## DDX4 Probable ATP-dependent RNA helicase DDX4, Homo sapiens

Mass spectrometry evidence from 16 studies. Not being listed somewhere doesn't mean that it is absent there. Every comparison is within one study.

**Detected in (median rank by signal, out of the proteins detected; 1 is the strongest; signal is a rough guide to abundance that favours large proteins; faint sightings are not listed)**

* testis | #240 of 3900 (2 studies, 220 to 260)
* oocytes | #200 of 1900 (1 study)
* SiHa cells | #290 of 1400 (1 study)
* germinal vesicle oocytes | #1100 of 6000 (1 study)
* sperm | #1400 of 4000 (3 studies, 1200 to 2100)
* 2-cell embryo | #1800 of 6100 (1 study)
* tumor interstitial fluid | #1100 of 2200 (1 study)
* C-33 A cells | #900 of 1400 (1 study)
* adrenal gland | #1600 of 3600 (1 study)
* endometrium | #1700 of 4000 (1 study)
* heart left ventricle | #2200 of 5500 (1 study)
* temporal lobe | #2200 of 3800 (1 study)
* parietal cortex | #2400 of 3700 (1 study)
* coronary artery smooth muscle cells | #2600 of 3800 (1 study)
* SNU-423 cells | #4500 of 6600 (1 study)

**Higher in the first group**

* ATG12 knockout vs wild type, in day-12 induced neurons derived from human H9 embryonic stem cells: 1.3× (n=3)
* MZ1-resistant vs parental, in human SUM159 breast cancer cells: quantified only in MZ1-resistant (n=4)

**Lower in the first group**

* Torin vs untreated, in quintuple ER-phagy receptor knockout, in day-12 induced neurons derived from human H9 embryonic stem cells: 1.3× (n=3)
* ATP6V1E1 knockdown vs non-targeting control, in lysosomes isolated by Lyso-IP from human K562 CRISPRi cells (total lysosomal extract): 1.5× (n=3)
* Sertoli cell only syndrome vs obstructive azoospermia with normal spermatogenesis, in formalin-fixed paraffin-embedded testis biopsies from men with azoospermia: 2× (n=9)